## Tigogenin

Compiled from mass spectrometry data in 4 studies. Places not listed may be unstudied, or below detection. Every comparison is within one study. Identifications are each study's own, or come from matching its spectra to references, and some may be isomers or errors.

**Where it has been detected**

* several tissues (Allium macrostemon); 1 study
* plant tissue (Solanum nigrum); 1 study
* soil (microbial community); 1 study
* feces (microbial community with Mus musculus); 1 study
* feces (microbial community with Capra hircus); 1 study